Ribosomal protein S10 (rps10) in Danio rerio

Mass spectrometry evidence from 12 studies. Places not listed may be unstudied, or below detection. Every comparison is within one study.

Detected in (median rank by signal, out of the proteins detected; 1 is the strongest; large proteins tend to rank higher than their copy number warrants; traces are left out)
- endothelial cells	#100 of 2000 (1 study)
- PAC2 cells	#200 of 6400 (1 study)
- embryo	#220 of 2700 (2 studies, 110 to 330)
- liver	#250 of 3000 (2 studies, 130 to 370)
- larval trunk	#370 of 5700 (1 study)
- atrium	#470 of 5300 (1 study)
- heart atrium	#190 of 830 (1 study)
- ventricle	#550 of 5000 (1 study)
- testis	#280 of 1100 (1 study)
- larva	#320 of 1300 (1 study)
- sperm	#1400 of 4700 (1 study)

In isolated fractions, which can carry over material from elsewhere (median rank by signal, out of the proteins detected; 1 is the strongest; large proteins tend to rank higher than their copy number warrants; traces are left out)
- lens, cortex	#100 of 1600 (1 study)
- lens, nucleus	#160 of 1500 (1 study)